## Arylsulfatase A (ARSA), Equus caballus

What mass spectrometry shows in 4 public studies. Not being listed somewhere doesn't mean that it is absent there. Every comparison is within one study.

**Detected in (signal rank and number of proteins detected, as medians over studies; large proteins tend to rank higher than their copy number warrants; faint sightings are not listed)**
  superficial digital flexor tendon; rank 800 of 4600 (1 study)
  articular cartilage; rank 680 of 3000 (1 study)
  deep digital flexor tendon; rank 910 of 3900 (1 study)
  right atrium; rank 930 of 3000 (1 study)
  common digital extensor tendon; rank 1200 of 3800 (1 study)
  left atrium; rank 1100 of 3100 (1 study)
  endometrium; rank 900 of 2000 (1 study)
  left ventricle; rank 1100 of 2700 (1 study)

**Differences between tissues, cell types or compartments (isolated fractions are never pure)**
  Equus caballus; deep digital flexor tendon vs common digital extensor tendon: 1.5× higher (n=19)
  Equus caballus; superficial digital flexor tendon vs common digital extensor tendon: 1.7× higher (n=19)